## Oryza sativa P0702E04.24-2 (Lipid transfer protein-like)

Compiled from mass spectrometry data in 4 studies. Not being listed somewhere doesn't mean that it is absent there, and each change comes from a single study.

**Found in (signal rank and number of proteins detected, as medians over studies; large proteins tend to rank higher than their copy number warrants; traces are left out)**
* leaf  no. 2200 of 7700 (2 studies, 2000 to 2400)
* seedling  no. 1800 of 4200 (1 study)
* seed  no. 2700 of 6000 (1 study)

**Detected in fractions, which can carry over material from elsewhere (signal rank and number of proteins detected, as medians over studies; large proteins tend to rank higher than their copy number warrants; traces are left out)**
* etiolated seedling, plasma membrane  no. 380 of 1500 (1 study)
* leaf, plasma membrane  no. 460 of 2000 (1 study)
* leaf sheath, plasma membrane  no. 550 of 1900 (1 study)